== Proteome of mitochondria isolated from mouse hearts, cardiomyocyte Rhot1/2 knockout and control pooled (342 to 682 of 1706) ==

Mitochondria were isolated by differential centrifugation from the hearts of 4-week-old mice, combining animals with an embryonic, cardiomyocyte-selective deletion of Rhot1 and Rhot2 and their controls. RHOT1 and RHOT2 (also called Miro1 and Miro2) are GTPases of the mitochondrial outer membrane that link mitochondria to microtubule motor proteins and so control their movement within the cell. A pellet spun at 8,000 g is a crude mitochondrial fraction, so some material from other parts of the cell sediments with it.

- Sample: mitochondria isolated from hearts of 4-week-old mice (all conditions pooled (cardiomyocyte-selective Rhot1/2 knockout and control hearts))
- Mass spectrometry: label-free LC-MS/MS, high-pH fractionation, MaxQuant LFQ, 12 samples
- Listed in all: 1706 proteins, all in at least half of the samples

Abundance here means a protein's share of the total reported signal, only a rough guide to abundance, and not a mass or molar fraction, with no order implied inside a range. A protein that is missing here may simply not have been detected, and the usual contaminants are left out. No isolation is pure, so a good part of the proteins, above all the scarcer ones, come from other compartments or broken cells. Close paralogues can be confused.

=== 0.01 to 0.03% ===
- Ablim1, Actin-binding LIM protein 1 [annotated in: cytoplasm and cytoskeleton]
- Ablim3, Actin-binding LIM protein 3 [annotated in: cytoplasm]
- Acot7, Cytosolic acyl coenzyme A thioester hydrolase [annotated in: cytoplasm and cytosol]
- Acot9, Acyl-coenzyme A thioesterase 9, mitochondrial [annotated in: mitochondrion]
- Acox1, Peroxisomal acyl-coenzyme A oxidase 1 [annotated in: peroxisome]
- Acsf2, Medium-chain acyl-CoA ligase ACSF2, mitochondrial [annotated in: mitochondrion]
- Acsf3, Malonate--CoA ligase ACSF3, mitochondrial [annotated in: mitochondrion]
- Ak1, Adenylate kinase isoenzyme 1 [annotated in: cytoplasm]
- Ak4, Adenylate kinase 4, mitochondrial [annotated in: mitochondrion]
- Akr1b1, Aldo-keto reductase family 1 member B1 [annotated in: cytoplasm]
- Akr1b7, Aldo-keto reductase family 1 member B7 [annotated in: cytoplasm]
- Akr7a2, Aflatoxin B1 aldehyde reductase member 2 [annotated in: mitochondrion and Golgi]
- Aldh1l2, Mitochondrial 10-formyltetrahydrofolate dehydrogenase [annotated in: mitochondrion]
- Aldh9a1, 4-trimethylaminobutyraldehyde dehydrogenase [annotated in: cytoplasm and cytosol]
- Anxa2, Annexin A2 [annotated in: secreted and extracellular space]
- Apoh, Beta-2-glycoprotein 1 [annotated in: secreted]
- Apool, MICOS complex subunit Mic27 [annotated in: mitochondrion]
- Atp5mk, ATP synthase F(0) complex subunit k, mitochondrial [annotated in: mitochondrion]
- Atpaf2, ATP synthase mitochondrial F1 complex assembly factor 2 [annotated in: mitochondrion]
- Bckdk, Branched-chain alpha-ketoacid dehydrogenase kinase [annotated in: mitochondrion]
- Bcs1l, Mitochondrial chaperone BCS1 [annotated in: mitochondrion]
- Bdh1, D-beta-hydroxybutyrate dehydrogenase, mitochondrial [annotated in: mitochondrion]
- Bola3, BolA-like protein 3 [annotated in: mitochondrion]
- Calm3/Calm2/Calm1, Calmodulin-3 [annotated in: cytoplasm and cytoskeleton]
- Calr, Calreticulin [annotated in: endoplasmic reticulum and cytoplasm]
- Calu, Calumenin [annotated in: endoplasmic reticulum and Golgi]
- Cars2, Probable cysteine--tRNA ligase, mitochondrial [annotated in: mitochondrion]
- Ccdc90b, Coiled-coil domain-containing protein 90B, mitochondrial [annotated in: mitochondrion]
- Clpb, Mitochondrial disaggregase [annotated in: mitochondrion]
- Coa6, Cytochrome c oxidase assembly factor 6 homolog [annotated in: mitochondrion]
- Coa7, Cytochrome c oxidase assembly factor 7 [annotated in: mitochondrion]
- Coq7, NADPH-dependent 3-demethoxyubiquinone 3-hydroxylase, mitochondrial [annotated in: mitochondrion]
- Cox7c, Cytochrome c oxidase subunit 7C, mitochondrial [annotated in: mitochondrion]
- Cpox, Oxygen-dependent coproporphyrinogen-III oxidase, mitochondrial [annotated in: mitochondrion]
- Crip2, Cysteine-rich protein 2
- Ctsb, Cathepsin B [annotated in: lysosome and melanosome]
- Ctsz, Cathepsin Z [annotated in: lysosome]
- Dap3, Small ribosomal subunit protein mS29 [annotated in: mitochondrion]
- Dctn1, Dynactin subunit 1 [annotated in: cytoplasm and cytoskeleton]
- Dglucy, D-glutamate cyclase, mitochondrial [annotated in: mitochondrion]
- Dguok, Deoxyguanosine kinase, mitochondrial [annotated in: mitochondrion and cytoplasm]
- Diablo, Diablo IAP-binding mitochondrial protein [annotated in: mitochondrion and cytoplasm]
- Dstn, Destrin
- Echdc2, Enoyl-CoA hydratase domain-containing protein 2, mitochondrial [annotated in: mitochondrion]
- Ecsit, Evolutionarily conserved signaling intermediate in Toll pathway, mitochondrial [annotated in: cytoplasm and nucleus]
- Eef1g, Elongation factor 1-gamma
- Ehd1, EH domain-containing protein 1 [annotated in: recycling endosome membrane and early endosome membrane]
- Ehd2, EH domain-containing protein 2 [annotated in: cell membrane and membrane]
- Eif3a, Eukaryotic translation initiation factor 3 subunit A [annotated in: cytoplasm and cytoskeleton]
- Eno3, Beta-enolase [annotated in: cytoplasm]
- Fam136a, Protein FAM136A
- Fam162a, Protein FAM162A [annotated in: mitochondrion]
- Fdx1, Adrenodoxin, mitochondrial [annotated in: mitochondrion]
- Fech, Ferrochelatase, mitochondrial [annotated in: mitochondrion]
- Fgg, Fibrinogen gamma chain [annotated in: secreted]
- Fhl2, Four and a half LIM domains protein 2 [annotated in: cytoplasm and nucleus]
- Fis1, Mitochondrial fission 1 protein [annotated in: mitochondrion and peroxisome]
- Fkbp1a, Peptidyl-prolyl cis-trans isomerase FKBP1A [annotated in: cytoplasm and cytosol]
- Fkbp3, Peptidyl-prolyl cis-trans isomerase FKBP3 [annotated in: nucleus]
- Gfer, FAD-linked sulfhydryl oxidase ALR [annotated in: mitochondrion]
- Gja1, Gap junction alpha-1 protein [annotated in: cell membrane and cell junction]
- Glrx5, Glutaredoxin-related protein 5, mitochondrial [annotated in: mitochondrion]
- Gpd2, Glycerol-3-phosphate dehydrogenase, mitochondrial [annotated in: mitochondrion]
- Grhpr, Glyoxylate reductase/hydroxypyruvate reductase
- Grn, Progranulin [annotated in: secreted and lysosome]
- Grsf1, G-rich sequence factor 1 [annotated in: mitochondrion]
- Gstz1, Maleylacetoacetate isomerase [annotated in: cytoplasm]
- H3c2, Histone H3.2 [annotated in: nucleus and chromosome]
- Hk2, Hexokinase-2 [annotated in: mitochondrion and cytoplasm]
- Hnrnpa2b1, Heterogeneous nuclear ribonucleoproteins A2/B1 [annotated in: nucleus and nucleoplasm]
- Hnrnpa3, Heterogeneous nuclear ribonucleoprotein A3 [annotated in: nucleus]
- Hnrnpk, Heterogeneous nuclear ribonucleoprotein K [annotated in: cytoplasm and nucleus]
- Hsp90ab1, Heat shock protein HSP 90-beta [annotated in: cytoplasm and melanosome]
- Hspb1, Heat shock protein beta-1 [annotated in: cytoplasm and nucleus]
- Htra2, Serine protease HTRA2, mitochondrial [annotated in: mitochondrion]
- Iba57, Iron-sulfur cluster assembly factor IBA57, mitochondrial [annotated in: mitochondrion]
- Isca2, Iron-sulfur cluster assembly 2 homolog, mitochondrial [annotated in: mitochondrion]
- L2hgdh, L-2-hydroxyglutarate dehydrogenase, mitochondrial [annotated in: mitochondrion]
- Lmna, Prelamin-A/C [annotated in: nucleus and nucleoplasm]
- Mcat, Malonyl-CoA-acyl carrier protein transacylase, mitochondrial [annotated in: mitochondrion]
- Mfn1, Mitofusin-1 [annotated in: mitochondrion]
- Mgst3, Glutathione S-transferase 3, mitochondrial [annotated in: mitochondrion]
- Mif, Macrophage migration inhibitory factor [annotated in: secreted and cytoplasm]
- Mmaa, Methylmalonic aciduria type A homolog, mitochondrial [annotated in: mitochondrion and cytoplasm]
- Mpst, 3-mercaptopyruvate sulfurtransferase [annotated in: cytoplasm and mitochondrion]
- Mrpl1, Large ribosomal subunit protein uL1m [annotated in: mitochondrion]
- Mrpl10, Large ribosomal subunit protein uL10m [annotated in: mitochondrion]
- Mrpl21, Large ribosomal subunit protein bL21m [annotated in: mitochondrion]
- Mrpl23, Large ribosomal subunit protein uL23m [annotated in: mitochondrion]
- Mrpl24, Large ribosomal subunit protein uL24m [annotated in: mitochondrion]
- Mrpl39, Large ribosomal subunit protein mL39 [annotated in: mitochondrion]
- Mrpl4, Large ribosomal subunit protein uL4m [annotated in: mitochondrion]
- Mrpl41, Large ribosomal subunit protein mL41 [annotated in: mitochondrion]
- Mrpl53, Large ribosomal subunit protein mL53 [annotated in: mitochondrion]
- Mrpl55, Large ribosomal subunit protein mL55 [annotated in: mitochondrion]
- Mrpl58, Large ribosomal subunit protein mL62 [annotated in: mitochondrion]
- Mrps10, Small ribosomal subunit protein uS10m [annotated in: mitochondrion]
- Mrps15, Small ribosomal subunit protein uS15m [annotated in: mitochondrion]
- Mrps16, Small ribosomal subunit protein bS16m [annotated in: mitochondrion]
- Mrps21, Small ribosomal subunit protein bS21m [annotated in: mitochondrion]
- Mrps25, Small ribosomal subunit protein mS25 [annotated in: mitochondrion]
- Mrps26, Small ribosomal subunit protein mS26 [annotated in: mitochondrion]
- Mrps27, Small ribosomal subunit protein mS27 [annotated in: cytoplasm and mitochondrion]
- Mrps28, Small ribosomal subunit protein bS1m [annotated in: mitochondrion]
- Mrps31, Small ribosomal subunit protein mS31 [annotated in: mitochondrion]
- Mrps5, Small ribosomal subunit protein uS5m [annotated in: mitochondrion]
- Mrps6, Small ribosomal subunit protein bS6m [annotated in: mitochondrion]
- Mrps9, Small ribosomal subunit protein uS9m [annotated in: mitochondrion]
- Msrb2, Methionine-R-sulfoxide reductase B2, mitochondrial [annotated in: mitochondrion]
- Mtch2, Mitochondrial carrier homolog 2 [annotated in: mitochondrion]
- Mtco1, Cytochrome c oxidase subunit 1 [annotated in: mitochondrion]
- Mterf2, Transcription termination factor 2, mitochondrial [annotated in: mitochondrion]
- Mtif2, Translation initiation factor IF-2, mitochondrial [annotated in: mitochondrion]
- Mtnd4, NADH-ubiquinone oxidoreductase chain 4 [annotated in: mitochondrion]
- Mtres1, Mitochondrial transcription rescue factor 1 [annotated in: mitochondrion]
- Myh4, Myosin-4 [annotated in: cytoplasm and myofibril]
- Myh9, Myosin-9 [annotated in: cytoplasm and cytoskeleton]
- Myl6, Myosin light polypeptide 6
- Naca, Nascent polypeptide-associated complex subunit alpha, muscle-specific form [annotated in: cytoplasm and nucleus]
- Naxe, NAD(P)H-hydrate epimerase [annotated in: mitochondrion and secreted]
- Ndufa11, NADH dehydrogenase [ubiquinone] 1 alpha subcomplex subunit 11 [annotated in: mitochondrion]
- Ndufaf1, Complex I intermediate-associated protein 30, mitochondrial [annotated in: mitochondrion]
- Ndufaf2, NADH dehydrogenase [ubiquinone] 1 alpha subcomplex assembly factor 2 [annotated in: mitochondrion]
- Ndufb11, NADH dehydrogenase [ubiquinone] 1 beta subcomplex subunit 11, mitochondrial [annotated in: mitochondrion]
- Ndufb2, NADH dehydrogenase [ubiquinone] 1 beta subcomplex subunit 2, mitochondrial [annotated in: mitochondrion]
- Ndufb5, NADH dehydrogenase [ubiquinone] 1 beta subcomplex subunit 5, mitochondrial [annotated in: mitochondrion]
- Ndufb6, NADH dehydrogenase [ubiquinone] 1 beta subcomplex subunit 6 [annotated in: mitochondrion]
- Nfu1, NFU1 iron-sulfur cluster scaffold homolog, mitochondrial [annotated in: mitochondrion and cytoplasm]
- Nit2, Omega-amidase NIT2 [annotated in: cytoplasm]
- Nme2, Nucleoside diphosphate kinase B [annotated in: cytoplasm and cell projection]
- Nmnat3, Nicotinamide/nicotinic acid mononucleotide adenylyltransferase 3 [annotated in: mitochondrion]
- Nudt19, Acyl-coenzyme A diphosphatase NUDT19 [annotated in: peroxisome]
- Nudt7, Peroxisomal coenzyme A diphosphatase NUDT7 [annotated in: peroxisome]
- Nudt8, Mitochondrial coenzyme A diphosphatase NUDT8 [annotated in: mitochondrion]
- Oxnad1, Oxidoreductase NAD-binding domain-containing protein 1
- Oxsm, 3-oxoacyl-[acyl-carrier-protein] synthase, mitochondrial [annotated in: mitochondrion]
- Pam16, Mitochondrial import inner membrane translocase subunit TIM16 [annotated in: mitochondrion]
- Park7, Parkinson disease protein 7 homolog [annotated in: cell membrane and cytoplasm]
- Pc, Pyruvate carboxylase, mitochondrial [annotated in: mitochondrion]
- Pcmt1, Protein-L-isoaspartate(D-aspartate) O-methyltransferase [annotated in: cytoplasm and cytosol]
- Pdia6, Protein disulfide-isomerase A6 [annotated in: endoplasmic reticulum and cell membrane]
- Pdk4, [Pyruvate dehydrogenase (acetyl-transferring)] kinase isozyme 4, mitochondrial [annotated in: mitochondrion]
- Pdp1, [Pyruvate dehydrogenase [acetyl-transferring]]-phosphatase 1, mitochondrial [annotated in: mitochondrion]
- Perm1, PGC-1 and ERR-induced regulator in muscle protein 1 [annotated in: cytoplasm and nucleus]
- Pgam2, Phosphoglycerate mutase 2
- Pgk1, Phosphoglycerate kinase 1 [annotated in: cytoplasm and cytosol]
- Pitrm1, Presequence protease, mitochondrial [annotated in: mitochondrion]
- Pkm, Pyruvate kinase PKM [annotated in: cytoplasm and nucleus]
- Pnpt1, Polyribonucleotide nucleotidyltransferase 1, mitochondrial [annotated in: cytoplasm and mitochondrion]
- Poldip2, Polymerase delta-interacting protein 2 [annotated in: mitochondrion and nucleus]
- Ppib, Peptidyl-prolyl cis-trans isomerase B [annotated in: endoplasmic reticulum and melanosome]
- Pptc7, Protein phosphatase PTC7 homolog [annotated in: mitochondrion]
- Prdx2, Peroxiredoxin-2 [annotated in: cytoplasm]
- Prxl2b, Prostamide/prostaglandin F synthase [annotated in: cytoplasm and cytosol]
- Ptgr3, Prostaglandin reductase-3 [annotated in: peroxisome]
- Pygm, Glycogen phosphorylase, muscle form
- Pyurf, Protein preY, mitochondrial [annotated in: mitochondrion]
- Q8VE95, UPF0598 protein C8orf82 homolog
- Rack1, Small ribosomal subunit protein RACK1 [annotated in: cell membrane and cytoplasm]
- Rpl10/Rpl10l, Large ribosomal subunit protein uL16 [annotated in: cytoplasm]
- Rpl12, Large ribosomal subunit protein uL11 [annotated in: cytoplasm]
- Rpl13a, Large ribosomal subunit protein uL13 [annotated in: cytoplasm]
- Rpl17, Large ribosomal subunit protein uL22 [annotated in: cytoplasm]
- Rpl18, Large ribosomal subunit protein eL18 [annotated in: cytoplasm and cytosol]
- Rpl21, Large ribosomal subunit protein eL21 [annotated in: cytoplasm and cytosol]
- Rpl24, Large ribosomal subunit protein eL24 [annotated in: cytoplasm]
- Rpl26, Large ribosomal subunit protein uL24 [annotated in: cytoplasm]
- Rpl27, Large ribosomal subunit protein eL27 [annotated in: cytoplasm and cytosol]
- Rpl27a, Large ribosomal subunit protein uL15 [annotated in: cytoplasm]
- Rpl28, Large ribosomal subunit protein eL28 [annotated in: cytoplasm]
- Rpl3, Large ribosomal subunit protein uL3 [annotated in: nucleus and nucleolus]
- Rpl31, Large ribosomal subunit protein eL31 [annotated in: cytoplasm]
- Rpl4, Large ribosomal subunit protein uL4 [annotated in: cytoplasm]
- Rpl6, Large ribosomal subunit protein eL6 [annotated in: cytoplasm and cytosol]
- Rpl7, Large ribosomal subunit protein uL30 [annotated in: cytoplasm]
- Rplp0, Large ribosomal subunit protein uL10 [annotated in: nucleus and cytoplasm]
- Rps10, Small ribosomal subunit protein eS10 [annotated in: cytoplasm and nucleus]
- Rps11, Small ribosomal subunit protein uS17 [annotated in: cytoplasm and nucleus]
- Rps17, Small ribosomal subunit protein eS17 [annotated in: cytoplasm and nucleus]
- Rps18, Small ribosomal subunit protein uS13 [annotated in: cytoplasm]
- Rps19, Small ribosomal subunit protein eS19 [annotated in: cytoplasm and nucleus]
- Rps20, Small ribosomal subunit protein uS10 [annotated in: cytoplasm]
- Rps23, Small ribosomal subunit protein uS12 [annotated in: cytoplasm and cytosol]
- Rps27a/Uba52/Ubb/…, Ubiquitin-ribosomal protein eS31 fusion protein [annotated in: cytoplasm and nucleus]
- Rps3, Small ribosomal subunit protein uS3 [annotated in: cytoplasm and nucleus]
- Rps3a, Small ribosomal subunit protein eS1 [annotated in: cytoplasm and nucleus]
- Rps4x, Small ribosomal subunit protein eS4 [annotated in: cytoplasm and nucleus]
- Sdhaf4, Succinate dehydrogenase assembly factor 4, mitochondrial [annotated in: mitochondrion]
- Sdr39u1, Epimerase family protein SDR39U1
- Septin7, Septin-7 [annotated in: cytoplasm and chromosome]
- Serhl, Serine hydrolase-like protein [annotated in: cytoplasm and perinuclear region]
- Shmt2, Serine hydroxymethyltransferase, mitochondrial [annotated in: mitochondrion and cytoplasm]
- Slc16a1, Monocarboxylate transporter 1 [annotated in: cell membrane and basolateral cell membrane]
- Slc25a13, Electrogenic aspartate/glutamate antiporter SLC25A13, mitochondrial [annotated in: mitochondrion]
- Smg1, Serine/threonine-protein kinase SMG1 [annotated in: nucleus and cytoplasm]
- Smpx, Small muscular protein
- Snap29, Synaptosomal-associated protein 29 [annotated in: cytoplasm and Golgi]
- Spryd4, SPRY domain-containing protein 4
- Sptbn1, Spectrin beta chain, non-erythrocytic 1 [annotated in: cytoplasm and cytoskeleton]
- Suox, Sulfite oxidase, mitochondrial [annotated in: mitochondrion]
- Taco1, Translational activator of cytochrome c oxidase 1 [annotated in: mitochondrion]
- Tbrg4, FAST kinase domain-containing protein 4 [annotated in: mitochondrion]
- Tf, Serotransferrin [annotated in: secreted]
- Tfam, Transcription factor A, mitochondrial [annotated in: mitochondrion and nucleus]
- Tfrc, Transferrin receptor protein 1 [annotated in: cell membrane and melanosome]
- Tomm22, Mitochondrial import receptor subunit TOM22 homolog [annotated in: mitochondrion]
- Tpi1, Triosephosphate isomerase [annotated in: cytoplasm]
- Tpp1, Tripeptidyl-peptidase 1 [annotated in: lysosome and melanosome]
- Trmt10c, tRNA methyltransferase 10 homolog C [annotated in: mitochondrion]
- Tst, Thiosulfate sulfurtransferase [annotated in: mitochondrion]
- Ttr, Transthyretin [annotated in: secreted]
- Txn, Thioredoxin [annotated in: nucleus and cytoplasm]
- Uqcc1, Ubiquinol-cytochrome c reductase complex assembly factor 1 [annotated in: mitochondrion and cytoplasmic vesicle]
- Vcl, Vinculin [annotated in: cell membrane and cell junction]

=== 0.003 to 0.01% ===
- Abcb8, Mitochondrial potassium channel ATP-binding subunit [annotated in: mitochondrion]
- Abhd10, Palmitoyl-protein thioesterase ABHD10, mitochondrial [annotated in: mitochondrion]
- Actn1, Alpha-actinin-1 [annotated in: cytoplasm and cytoskeleton]
- Afg3l2, Mitochondrial inner membrane m-AAA protease component AFG3L2 [annotated in: mitochondrion]
- Anxa6, Annexin A6 [annotated in: cytoplasm and melanosome]
- Apoa1, Apolipoprotein A-I [annotated in: secreted]
- Asah1, Acid ceramidase [annotated in: lysosome and secreted]
- Atad1, Outer mitochondrial transmembrane helix translocase [annotated in: mitochondrion and peroxisome]
- Atad3a, ATPase family AAA domain-containing protein 3A [annotated in: mitochondrion]
- Atpaf1, ATP synthase mitochondrial F1 complex assembly factor 1 [annotated in: mitochondrion]
- Bcl2l13, Bcl-2-like protein 13 [annotated in: mitochondrion]
- Ca2, Carbonic anhydrase 2 [annotated in: cytoplasm and cell membrane]
- Cd81, CD81 antigen [annotated in: cell membrane and basolateral cell membrane]
- Cfl1, Cofilin-1 [annotated in: nucleus and cytoplasm]
- Cisd3, CDGSH iron-sulfur domain-containing protein 3, mitochondrial [annotated in: mitochondrion]
- Clec4a, C-type lectin domain family 4 member A [annotated in: cell membrane]
- Clic4, Chloride intracellular channel protein 4 [annotated in: cytoplasm and cytoskeleton]
- Clpx, ATP-dependent clpX-like chaperone, mitochondrial [annotated in: mitochondrion]
- Coa3, Cytochrome c oxidase assembly factor 3 homolog, mitochondrial [annotated in: mitochondrion]
- Col4a1, Collagen alpha-1(IV) chain [annotated in: secreted and extracellular space]
- Cox16, Cytochrome c oxidase assembly protein COX16 homolog, mitochondrial [annotated in: mitochondrion]
- Cox7a2l, Cytochrome c oxidase subunit 7A2-like, mitochondrial [annotated in: mitochondrion]
- Cpq, Carboxypeptidase Q [annotated in: endoplasmic reticulum and Golgi]
- Ctnna1, Catenin alpha-1 [annotated in: cytoplasm and cytoskeleton]
- Ctsh, Pro-cathepsin H [annotated in: lysosome]
- Dbi, Acyl-CoA-binding protein [annotated in: endoplasmic reticulum and Golgi]
- Dnajc11, DnaJ homolog subfamily C member 11 [annotated in: mitochondrion]
- Dsp, Desmoplakin [annotated in: cell junction and desmosome]
- Ears2, Nondiscriminating glutamyl-tRNA synthetase EARS2, mitochondrial [annotated in: mitochondrion]
- Fsip2, Fibrous sheath-interacting protein 2
- Gcsh, Glycine cleavage system H protein, mitochondrial [annotated in: mitochondrion]
- Gfm2, Ribosome-releasing factor 2, mitochondrial [annotated in: mitochondrion]
- Glod4, Glyoxalase domain-containing protein 4 [annotated in: mitochondrion]
- Gpd1l, Glycerol-3-phosphate dehydrogenase 1-like protein [annotated in: cytoplasm]
- Gpi, Glucose-6-phosphate isomerase [annotated in: cytoplasm and secreted]
- Gpx1, Glutathione peroxidase 1 [annotated in: cytoplasm and mitochondrion]
- Hars2, Histidine--tRNA ligase, mitochondrial [annotated in: mitochondrion]
- Hbb-b2, Hemoglobin subunit beta-2
- Hnrnpu, Heterogeneous nuclear ribonucleoprotein U [annotated in: nucleus and chromosome]
- Hspg2, Basement membrane-specific heparan sulfate proteoglycan core protein [annotated in: secreted and extracellular space]
- Igfbp7, Insulin-like growth factor-binding protein 7 [annotated in: secreted]
- Iscu, Iron-sulfur cluster assembly enzyme ISCU [annotated in: mitochondrion]
- Kif5b, Kinesin-1 heavy chain [annotated in: cytoplasm and cytoskeleton]
- Lactb, Serine beta-lactamase-like protein LACTB, mitochondrial [annotated in: mitochondrion]
- Lamc1, Laminin subunit gamma-1 [annotated in: secreted and extracellular space]
- Lars2, Probable leucine--tRNA ligase, mitochondrial [annotated in: mitochondrion]
- Ldha, L-lactate dehydrogenase A chain [annotated in: cytoplasm]
- Letm1, Mitochondrial proton/calcium exchanger protein [annotated in: mitochondrion]
- Lgmn, Legumain [annotated in: lysosome]
- Lmnb1, Lamin-B1 [annotated in: nucleus]
- Lyrm7, Complex III assembly factor LYRM7 [annotated in: mitochondrion]
- Mars2, Methionine--tRNA ligase, mitochondrial [annotated in: mitochondrion]
- Mcur1, Mitochondrial calcium uniporter regulator 1 [annotated in: mitochondrion]
- Mipep, Mitochondrial intermediate peptidase [annotated in: mitochondrion]
- Mrpl11, Large ribosomal subunit protein uL11m [annotated in: mitochondrion]
- Mrpl13, Large ribosomal subunit protein uL13m [annotated in: mitochondrion]
- Mrpl14, Large ribosomal subunit protein uL14m [annotated in: mitochondrion]
- Mrpl15, Large ribosomal subunit protein uL15m [annotated in: mitochondrion]
- Mrpl18, Large ribosomal subunit protein uL18m [annotated in: mitochondrion]
- Mrpl19, Large ribosomal subunit protein bL19m [annotated in: mitochondrion]
- Mrpl3, Large ribosomal subunit protein uL3m [annotated in: mitochondrion]
- Mrpl37, Large ribosomal subunit protein mL37 [annotated in: mitochondrion]
- Mrpl43, Large ribosomal subunit protein mL43 [annotated in: mitochondrion]
- Mrpl44, Large ribosomal subunit protein mL44 [annotated in: mitochondrion]
- Mrpl45, Large ribosomal subunit protein mL45 [annotated in: mitochondrion]
- Mrpl46, Large ribosomal subunit protein mL46 [annotated in: mitochondrion]
- Mrpl49, Large ribosomal subunit protein mL49 [annotated in: mitochondrion]
- Mrpl50, Large ribosomal subunit protein mL50 [annotated in: mitochondrion]
- Mrpl9, Large ribosomal subunit protein bL9m [annotated in: mitochondrion]
- Mrps11, Small ribosomal subunit protein uS11m [annotated in: mitochondrion]
- Mrps17, Small ribosomal subunit protein uS17m [annotated in: mitochondrion]
- Mrps18b, Small ribosomal subunit protein mS40 [annotated in: mitochondrion]
- Mrps2, Small ribosomal subunit protein uS2m [annotated in: mitochondrion]
- Mrps7, Small ribosomal subunit protein uS7m [annotated in: mitochondrion]
- Msn, Moesin [annotated in: cell membrane and cytoplasm]
- Msra, Mitochondrial peptide methionine sulfoxide reductase [annotated in: mitochondrion and cytoplasm]
- Mtfr1l, Mitochondrial fission regulator 1-like [annotated in: mitochondrion]
- Ndufaf3, NADH dehydrogenase [ubiquinone] 1 alpha subcomplex assembly factor 3 [annotated in: nucleus and mitochondrion]
- Ndufaf4, NADH dehydrogenase [ubiquinone] 1 alpha subcomplex assembly factor 4 [annotated in: mitochondrion and membrane]
- Nid1, Nidogen-1 [annotated in: secreted and extracellular space]
- Nit1, Deaminated glutathione amidase [annotated in: mitochondrion and cytoplasm]
- Ociad1, OCIA domain-containing protein 1 [annotated in: endosome]
- Pcbd2, Pterin-4-alpha-carbinolamine dehydratase 2
- Pdpr, Pyruvate dehydrogenase phosphatase regulatory subunit, mitochondrial [annotated in: mitochondrion]
- Phyh, Phytanoyl-CoA dioxygenase, peroxisomal [annotated in: peroxisome]
- Plin3, Perilipin-3 [annotated in: lipid droplet and endosome membrane]
- Plpbp, Pyridoxal phosphate homeostasis protein
- Pnpla8, Calcium-independent phospholipase A2-gamma [annotated in: endoplasmic reticulum and mitochondrion]
- Prdx4, Peroxiredoxin-4 [annotated in: cytoplasm and endoplasmic reticulum]
- Prkcsh, Glucosidase 2 subunit beta [annotated in: endoplasmic reticulum]
- Prodh, Proline dehydrogenase 1, mitochondrial [annotated in: mitochondrion]
- Ptcd1, Pentatricopeptide repeat-containing protein 1, mitochondrial [annotated in: mitochondrion]
- Pygb, Glycogen phosphorylase, brain form
- Rab14, Ras-related protein Rab-14 [annotated in: recycling endosome and early endosome membrane]
- Rdh13, Retinol dehydrogenase 13 [annotated in: mitochondrion]
- Rexo2, Oligoribonuclease, mitochondrial [annotated in: mitochondrion and cytoplasm]
- Rpl11, Large ribosomal subunit protein uL5 [annotated in: nucleus and nucleolus]
- Rpl14, Large ribosomal subunit protein eL14 [annotated in: cytoplasm]
- Rpl15, Large ribosomal subunit protein eL15 [annotated in: cytoplasm]
- Rpl18a, Large ribosomal subunit protein eL20 [annotated in: cytoplasm]
- Rpl22, Large ribosomal subunit protein eL22 [annotated in: cytoplasm]
- Rpl23, Large ribosomal subunit protein uL14 [annotated in: cytoplasm]
- Rpl23a, Large ribosomal subunit protein uL23 [annotated in: cytoplasm and nucleus]
- Rps12, Small ribosomal subunit protein eS12 [annotated in: nucleus and nucleolus]
- Rps16, Small ribosomal subunit protein uS9 [annotated in: cytoplasm and nucleus]
- Rps21, Small ribosomal subunit protein eS21 [annotated in: cytoplasm and cytosol]
- Rps24, Small ribosomal subunit protein eS24 [annotated in: cytoplasm and nucleus]
- Rps27, Small ribosomal subunit protein eS27 [annotated in: cytoplasm and nucleus]
- Rps6, Small ribosomal subunit protein eS6 [annotated in: cytoplasm and nucleus]
- Rps7, Small ribosomal subunit protein eS7 [annotated in: cytoplasm and cytoskeleton]
- Rps9, Small ribosomal subunit protein uS4 [annotated in: cytoplasm and nucleus]
- Rrbp1, Ribosome-binding protein 1 [annotated in: endoplasmic reticulum]
- Sars2, Serine--tRNA ligase, mitochondrial [annotated in: mitochondrion]
- Sgcb, Beta-sarcoglycan [annotated in: cell membrane and sarcolemma]
- Slc25a20, Mitochondrial carnitine/acylcarnitine carrier protein [annotated in: mitochondrion]
- Slc4a1, Band 3 anion transport protein [annotated in: cell membrane and basolateral cell membrane]
- Spta1, Spectrin alpha chain, erythrocytic 1 [annotated in: cytoplasm and cytoskeleton]
- Sptb, Spectrin beta chain, erythrocytic [annotated in: cytoplasm and cytoskeleton]
- Sqor, Sulfide:quinone oxidoreductase, mitochondrial [annotated in: mitochondrion]
- Supv3l1, ATP-dependent RNA helicase SUPV3L1, mitochondrial [annotated in: nucleus and mitochondrion]
- Tars2, Threonine--tRNA ligase, mitochondrial [annotated in: mitochondrion]
- Them4, Acyl-coenzyme A thioesterase THEM4 [annotated in: cell membrane and cell projection]
- Tmlhe, Trimethyllysine dioxygenase, mitochondrial [annotated in: mitochondrion]
- Tpm3, Tropomyosin alpha-3 chain [annotated in: cytoplasm and cytoskeleton]
- Yars2, Tyrosine--tRNA ligase, mitochondrial [annotated in: mitochondrion]
- Ywhae, 14-3-3 protein epsilon [annotated in: nucleus and cytoplasm]
- Ywhag, 14-3-3 protein gamma [annotated in: cytoplasm and cytosol]